## Homo sapiens Hepatocyte growth factor receptor (MET) (entries 1 to 243 of 486)

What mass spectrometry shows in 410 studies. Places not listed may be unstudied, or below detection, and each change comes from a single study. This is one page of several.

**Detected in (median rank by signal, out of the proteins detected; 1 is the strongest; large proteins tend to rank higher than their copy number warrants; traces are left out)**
* HCCLM3 cells | rank 48 of 5800 (1 study)
* MKN45 cells | rank 58 of 2400 (1 study)
* OE33 cells | rank 300 of 4600 (2 studies, 140 to 450)
* EBC-1 cells | rank 550 of 5000 (2 studies, 400 to 690)
* HCC827 cells | rank 580 of 4500 (2 studies, 370 to 790)
* MKN cells | rank 450 of 2200 (1 study)
* H441 cells | rank 880 of 7600 (3 studies, 420 to 1700)
* giant cell tumor of bone cells | rank 850 of 7000 (1 study)
* gastric cancer cell lines | rank 960 of 7500 (1 study)
* Panc 10.05 cells | rank 840 of 5500 (1 study)
* retinal pigment epithelium | rank 1100 of 7100 (1 study)
* SCaBER cells | rank 990 of 5400 (1 study)
* NUGC-4 cells | rank 670 of 2300 (1 study)
* aqueous humor | rank 560 of 1500 (2 studies, 410 to 720)
* SNU-C5 cells | rank 1400 of 8000 (1 study)
* amniotic fluid | rank 660 of 1700 (2 studies, 530 to 780)
* SNU-C5 cells (Homo sapiens with Escherichia coli) | rank 1500 of 9100 (1 study)
* VM-Cub-1 cells | rank 790 of 2400 (1 study)
* SU.86.86 cells | rank 1400 of 7900 (1 study)
* proximal tubular epithelial cells | rank 1300 of 6400 (1 study)
* urothelial cells (Homo sapiens with BK polyomavirus) | rank 1500 of 7500 (1 study)
* HPAC cells | rank 1100 of 4300 (2 studies, 880 to 1400)
* A-498 cells | rank 1300 of 5300 (2 studies, 1000 to 1500)
* vitreous humor | rank 440 of 640 (1 study)
* urothelial cells | rank 1500 of 7500 (1 study)
* Hep3B2.1-7 cells | rank 1400 of 6600 (1 study)
* SNU-423 cells | rank 1400 of 6600 (1 study)
* OECM-1 cells | rank 1500 of 6700 (1 study)
* RERF-LC-KJ cells | rank 1000 of 3300 (1 study)
* patient-derived tumoroids | rank 1500 of 6600 (1 study)
* KM12 cells | rank 1500 of 6700 (1 study)
* LS1034 cells | rank 1600 of 7900 (1 study)
* N/TERT-1 keratinocytes | rank 1500 of 6900 (1 study)
* BxPC-3 cells | rank 1100 of 3300 (3 studies)
* renal proximal tubular epithelial cells | rank 1700 of 7500 (1 study)
* low-grade serous ovarian cancer cells | rank 1100 of 3400 (1 study)
* renal proximal tubular epithelial cells (Homo sapiens with BK polyomavirus) | rank 1700 of 7500 (1 study)
* H226 cells | rank 1100 of 3100 (1 study)
* MNT-1 cells | rank 1500 of 5800 (2 studies, 1400 to 1600)
* hTERT RPE-1 cells | rank 1700 of 7100 (3 studies, 920 to 2500)
* NUGC cells | rank 960 of 2200 (1 study)
* LM2 cells | rank 1800 of 7400 (1 study)
* AsPC-1 cells | rank 1300 of 4000 (3 studies, 1100 to 2000)
* RC-K8 cells | rank 1900 of 7800 (1 study)
* GP2d cells | rank 1700 of 6200 (1 study)
* ABC-1 cells | rank 1200 of 3300 (1 study)
* K029A cells | rank 1800 of 6600 (1 study)
* A549 cells (Homo sapiens with Simian adenovirus Y25 with Severe acute respiratory syndrome coronavirus 2) | rank 1700 of 6400 (1 study)
* A549 cells (Homo sapiens with Human adenovirus C serotype 5) | rank 1600 of 5600 (1 study)
* CuFi-5 cells | rank 1300 of 3700 (1 study)
* HBLAK cells | rank 1100 of 2400 (1 study)
* Calu-3 cells | rank 2000 of 7400 (2 studies, 1400 to 2500)
* KYSE-270 cells | rank 2100 of 8300 (1 study)
* SW1990 cells | rank 1900 of 7000 (1 study)
* melanoma cells | rank 2100 of 7400 (1 study)
* JHOC-5 cells | rank 2000 of 6900 (2 studies, 1600 to 2500)
* HT-1080 cells | rank 2300 of 8500 (2 studies, 2000 to 2500)
* ARPE-19 cells | rank 2000 of 6600 (2 studies, 960 to 3000)
* GAMG cells | rank 2100 of 7000 (2 studies, 2000 to 2100)
* U251 cells | rank 1800 of 5400 (3 studies, 1700 to 2900)
* Calu-3 cells (Homo sapiens with Severe acute respiratory syndrome coronavirus 2) | rank 2100 of 7400 (4 studies, 1100 to 2600)
* 1BR3-hTERT cells | rank 2200 of 7400 (1 study)
* HCT-15 cells | rank 2000 of 5900 (2 studies, 910 to 3000)
* MEL202 R625G-DEG cells | rank 2300 of 7900 (1 study)
* Caki-2 cells | rank 1500 of 3300 (1 study)
* iPSC-derived retinal pigment epithelium | rank 2300 of 7600 (1 study)
* HMC3 cells | rank 2400 of 8100 (2 studies, 2300 to 2500)
* Capan-2 cells | rank 1600 of 3700 (2 studies, 1500 to 1700)
* HPAF-II cells | rank 1600 of 3800 (2 studies, 1500 to 1800)
* bone marrow stromal stem cells | rank 1600 of 3700 (1 study)
* Hs 766T cells | rank 1400 of 2700 (1 study)
* PL45 cells | rank 1400 of 2500 (1 study)
* ovarian clear cell carcinoma cells | rank 2100 of 6100 (1 study)
* epithelial cells | rank 1500 of 2900 (1 study)
* fibroblasts (Homo sapiens with Murine respirovirus) | rank 2400 of 7300 (1 study)
* Caco-2 cells (Homo sapiens with Severe acute respiratory syndrome coronavirus 2) | rank 2300 of 6300 (2 studies, 1700 to 2800)
* HCT116 cells | rank 2300 of 6300 (21 studies, middle half 1900 to 3200)
* SUIT-2 cells | rank 1500 of 2500 (1 study)
* Flp-In 293 cells | rank 2500 of 7700 (1 study)
* pancreatic cancer cell lines | rank 1700 of 3500 (1 study)
* 1321N1 cells | rank 3000 of 11000 (1 study)
* A549-ACE2 cells | rank 2300 of 6000 (2 studies, 1500 to 3000)
* cancer cell lines | rank 2400 of 6600 (1 study)
* HFFF-TERT fibroblasts (Homo sapiens with Vaccinia virus) | rank 2500 of 6900 (2 studies, 2000 to 3000)
* IGROV1 cells | rank 2200 of 5200 (1 study)
* colorectal adenoma | rank 2200 of 5200 (2 studies, 1600 to 2800)
* low-grade serous ovarian carcinoma cell lines | rank 2300 of 5500 (1 study)
* LS180 cells | rank 3200 of 11000 (1 study)
* bronchoalveolar lavage fluid | rank 1800 of 3300 (2 studies, 790 to 2800)
* RMG-1 cells | rank 1600 of 2500 (1 study)
* Caki-1 cells | rank 1800 of 3400 (1 study)
* cultured cancer cells | rank 2900 of 8300 (1 study)
* KM12L4a cells | rank 2400 of 5600 (1 study)
* intestinal epithelial cell monolayers | rank 2400 of 5500 (1 study)
* RPE1 cells | rank 2300 of 5100 (2 studies, 1700 to 2900)
* kidney tubular epithelial cells | rank 3100 of 9200 (1 study)
* HT-29 cells | rank 2800 of 7500 (5 studies, 1700 to 4900)
* HUVEC-CS cells | rank 2500 of 5900 (1 study)
* enteroids | rank 2600 of 6300 (1 study)
* DLD-1 cells | rank 3000 of 7800 (4 studies, 1900 to 4900)
* Caco-2 cells | rank 2800 of 6800 (3 studies, 2600 to 3500)
* ACHN cells | rank 2000 of 3400 (1 study)
* OMM2.3 cells | rank 1900 of 3300 (1 study)
* HFFF-TERT fibroblasts | rank 2800 of 6900 (2 studies, 2200 to 3400)
* A549-ACE2 cells (Homo sapiens with Severe acute respiratory syndrome coronavirus 2) | rank 2600 of 6000 (2 studies, 2200 to 3100)
* U-87 MG cells | rank 3000 of 7900 (2 studies, 2300 to 3700)
* A549 cells | rank 2900 of 6900 (21 studies, middle half 1800 to 3600)
* osteosarcoma cells | rank 2900 of 7100 (1 study)
* Huh7 cells (Homo sapiens with SARS coronavirus) | rank 2800 of 6500 (1 study)
* pericytes | rank 2800 of 6500 (1 study)
* bladder cancer cell lines | rank 2400 of 4900 (1 study)
* liver | rank 2900 of 7000 (3 studies, 2600 to 3600)
* HPDE cells | rank 1800 of 2500 (1 study)
* ovarian carcinoma | rank 2300 of 4400 (1 study)
* colon organoids | rank 2600 of 5400 (2 studies, 1400 to 3700)
* A549 cells (Homo sapiens with Influenza A virus) | rank 3300 of 8600 (3 studies, 1200 to 3400)
* pericytes (Homo sapiens with Human immunodeficiency virus 1 with Severe acute respiratory syndrome coronavirus 2) | rank 2900 of 6500 (1 study)
* umbilical vein endothelial cells | rank 2900 of 6500 (1 study)
* UPMD2 cells | rank 2000 of 3200 (1 study)
* astrocytes | rank 2500 of 4800 (2 studies, 1300 to 3700)
* A549-ACE2 cells (Homo sapiens with Severe acute respiratory syndrome-related coronavirus) | rank 2800 of 5700 (1 study)
* SW480 cells | rank 3000 of 6500 (2 studies, 1800 to 4100)
* MDA-MB-231 cells | rank 2800 of 5800 (16 studies, middle half 2500 to 3300)
* thyroid gland | rank 2300 of 4000 (1 study)
* keratinocytes | rank 2300 of 4000 (3 studies, 2100 to 2700)
* A549-hACE2 cells | rank 3000 of 6700 (1 study)
* pericytes (Homo sapiens with Severe acute respiratory syndrome coronavirus 2) | rank 3000 of 6500 (1 study)
* PC-3 cells | rank 3100 of 6600 (8 studies, middle half 2300 to 3500)
* T24 cells | rank 3300 of 7700 (2 studies, 2700 to 3900)
* fibroblasts (Homo sapiens with Human betaherpesvirus 5) | rank 3100 of 6900 (1 study)
* A549 cells (Homo sapiens with Severe acute respiratory syndrome coronavirus 2) | rank 2900 of 6000 (2 studies, 2800 to 3000)
* colorectal cancer organoids | rank 3000 of 6200 (3 studies, 2000 to 3900)
* A431 cells | rank 3400 of 8000 (2 studies, 2000 to 4800)
* CHME3 cells | rank 2400 of 3800 (1 study)
* brain microvascular endothelial cells | rank 2700 of 4900 (3 studies, 2000 to 3500)
* bronchial epithelial cells | rank 2900 of 5500 (1 study)
* A549 cells (Homo sapiens with Influenza B virus) | rank 2900 of 5300 (1 study)
* endothelial cells | rank 2600 of 4300 (1 study)
* A549-hACE2 cells (Homo sapiens with Severe acute respiratory syndrome coronavirus 2) | rank 3200 of 6700 (1 study)
* skeletal muscle | rank 2800 of 5100 (1 study)
* HEK293 cells | rank 3600 of 8400 (8 studies, middle half 3200 to 4700)
* MDA-MB-468 cells | rank 4100 of 11000 (1 study)
* HPNE cells | rank 2800 of 4900 (1 study)
* HepG2 cells | rank 3600 of 8200 (7 studies, 2900 to 5400)
* bronchial epithelial cells (Homo sapiens with Severe acute respiratory syndrome-related coronavirus) | rank 3000 of 5400 (1 study)
* jejunal enteroids | rank 3300 of 6700 (1 study)
* urothelial tumor cells | rank 2500 of 3700 (1 study)
* UM-UC-3 cells | rank 2600 of 4100 (2 studies, 2000 to 3300)
* A375 cells | rank 3700 of 8100 (3 studies, 2700 to 5300)
* NCI-H1568 cells | rank 3400 of 7200 (1 study)
* EGI-1 cells | rank 3200 of 5800 (1 study)
* Flp-In T-REx 293 cells | rank 3800 of 8300 (1 study)
* bronchial epithelial cells (Homo sapiens with Severe acute respiratory syndrome coronavirus 2) | rank 3100 of 5400 (1 study)
* metastatic pancreatic ductal adenocarcinoma tumor | rank 3500 of 7000 (1 study)
* Huh7 cells | rank 3600 of 7400 (7 studies, 3000 to 4900)
* RCC4 cells | rank 3400 of 6300 (1 study)
* MCF10A cells | rank 3600 of 7200 (5 studies, 2700 to 4500)
* dermal lymphatic endothelial cells | rank 2900 of 4600 (1 study)
* liver metastasis | rank 3600 of 7000 (1 study)
* SNU-387 cells | rank 3400 of 6300 (2 studies, 1700 to 5100)
* lung | rank 4300 of 9800 (2 studies, 2300 to 6200)
* PEO1 cells | rank 3400 of 6300 (1 study)
* PANC-1 cells | rank 3800 of 7800 (3 studies, 3200 to 5000)
* mammary epithelial and breast cancer cell lines | rank 2900 of 4300 (1 study)
* OCI-Ly1 cells | rank 4000 of 7900 (1 study)
* fibroblasts | rank 3800 of 7300 (3 studies, 2400 to 3900)
* fibroblasts (Homo sapiens with human cytomegalovirus) | rank 3600 of 6600 (1 study)
* AC16 cells | rank 3700 of 6500 (2 studies, 3600 to 3700)
* SK-OV-3 cells | rank 3200 of 4800 (1 study)
* bile duct | rank 3100 of 4600 (1 study)
* SW620 cells | rank 3800 of 6800 (3 studies, 3000 to 4300)
* LPS141 cells | rank 3800 of 6600 (1 study)
* pancreatic cancer cells | rank 3700 of 6300 (1 study)
* SUM159PT cells | rank 3800 of 6400 (3 studies, 2200 to 3800)
* HLE-B3 cells | rank 3200 of 4600 (1 study)
* luminal progenitor cells | rank 3600 of 5800 (1 study)
* IMR-90 cells | rank 4100 of 7500 (1 study)
* BJ-5ta cells | rank 3800 of 6400 (1 study)
* HFFF-TERT fibroblasts (Homo sapiens with human cytomegalovirus) | rank 3700 of 5800 (1 study)
* LM3 cells | rank 3500 of 5300 (1 study)
* intestinal organoid monolayers (Homo sapiens with microbial community) | rank 3900 of 6300 (1 study)
* Huh7 cells (Homo sapiens with Severe acute respiratory syndrome coronavirus 2) | rank 4200 of 7600 (1 study)
* astrocytes (Homo sapiens with Human immunodeficiency virus 1 with Severe acute respiratory syndrome coronavirus 2) | rank 3600 of 5600 (1 study)
* Hs 578T cells | rank 3700 of 5600 (2 studies, 3500 to 3800)
* articular chondrocytes | rank 4200 of 7200 (1 study)
* colorectal tumor | rank 4500 of 8000 (2 studies, 4200 to 4800)
* NCI-H292 cells | rank 3900 of 6000 (1 study)
* HFFF-TERT fibroblasts (Homo sapiens with Human betaherpesvirus 5) | rank 4200 of 7000 (2 studies, 3700 to 4700)
* BT-20 cells | rank 4500 of 8100 (1 study)
* SK-MEL-2 cells | rank 4100 of 6600 (1 study)
* astrocytes (Homo sapiens with Severe acute respiratory syndrome coronavirus 2) | rank 3800 of 5600 (1 study)
* SW1463 cells | rank 4700 of 8600 (1 study)
* HEK293 Flp-In cells | rank 4700 of 8400 (1 study)
* KM12SM cells | rank 4200 of 6700 (1 study)
* colon goblet cells | rank 4200 of 6800 (1 study)
* induced pluripotent stem cells | rank 4300 of 7100 (1 study)
* HEK293T cells | rank 4700 of 8500 (5 studies, 2000 to 5600)
* RKO cells | rank 4400 of 7100 (2 studies, 4300 to 4500)
* NCI-H660 cells | rank 5100 of 9500 (1 study)
* SKOV3-IP1 cells | rank 4200 of 6300 (1 study)
* SaOS-2 cells | rank 4400 of 7000 (1 study)
* D283 Med cells | rank 5200 of 9600 (1 study)
* mesangial cells | rank 4400 of 6800 (1 study)
* HaCaT cells (Homo sapiens with Human alphaherpesvirus 1) | rank 4300 of 6600 (1 study)
* U2OS cells | rank 4900 of 8300 (4 studies, 4000 to 5900)
* lung adenocarcinoma cells | rank 4500 of 7100 (2 studies, 3900 to 5200)
* MFM223 and MDA-MB-231 cells | rank 4500 of 6900 (1 study)
* mesenchymal stem cells | rank 4700 of 7500 (1 study)
* glioma stem cells | rank 5000 of 8500 (2 studies, 3300 to 6700)
* Huh7 cells (Homo sapiens with MERS coronavirus) | rank 4500 of 6900 (1 study)
* HAP1 cells | rank 4600 of 7400 (4 studies, 3700 to 5400)
* PSN1 cells | rank 5100 of 8900 (1 study)
* embryoid bodies | rank 5400 of 9500 (1 study)
* SK-MEL-28 cells | rank 5800 of 11000 (1 study)
* NCI-H1975 cells | rank 5000 of 7900 (1 study)
* MelJuSo cells | rank 4600 of 6700 (1 study)
* embryonic stem cells | rank 5400 of 9300 (2 studies, 5200 to 5700)
* HaCaT cells | rank 5200 of 8400 (3 studies, 3600 to 5400)
* glioblastoma cells | rank 5300 of 8700 (2 studies, 4700 to 5900)
* brain endothelial cells | rank 5300 of 8500 (1 study)
* KM12C cells | rank 4700 of 6800 (1 study)
* placenta barrier model | rank 4800 of 7000 (1 study)
* foreskin fibroblasts | rank 4900 of 7200 (1 study)
* HUVEC | rank 5500 of 8900 (2 studies)
* 293T cells | rank 5200 of 7600 (1 study)
* 293T cells (Homo sapiens with Severe acute respiratory syndrome coronavirus 2) | rank 5200 of 7600 (1 study)
* BLM cells | rank 5300 of 7700 (1 study)
* iPSC-derived dopaminergic neurons | rank 5800 of 8800 (1 study)
* iPSC-derived cardiomyocytes | rank 6600 of 11000 (1 study)
* T-REx-293 cells | rank 6000 of 8900 (1 study)
* head and neck squamous cell carcinoma tumor | rank 6400 of 9200 (1 study)

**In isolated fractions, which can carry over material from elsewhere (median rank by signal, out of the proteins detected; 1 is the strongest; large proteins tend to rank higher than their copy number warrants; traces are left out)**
* HCC4011 cells, culture medium | rank 16 of 850 (1 study)
* HF-TERT fibroblasts, cell surface (Homo sapiens with human cytomegalovirus) | rank 30 of 1700 (1 study)
* COLO 205 cells, culture medium | rank 49 of 2200 (1 study)
* MHCC97L cells, extracellular vesicles | rank 40 of 1500 (1 study)
* MHCCLM3 cells, extracellular vesicles | rank 47 of 1500 (1 study)
* HT-29 cells, culture medium | rank 59 of 2200 (1 study)
* N/TERT keratinocytes, cell surface | rank 76 of 2800 (1 study)
* colorectal cancer organoids, culture medium | rank 91 of 3700 (1 study)
* pancreatic cancer cell lines, cell surface | rank 94 of 3600 (1 study)
* colorectal cancer cell lines, culture medium | rank 110 of 4100 (1 study)
* HFFF-TERT fibroblasts, cell surface | rank 76 of 1900 (2 studies, 43 to 110)
* PANC-1 cells, cell surface | rank 76 of 1400 (1 study)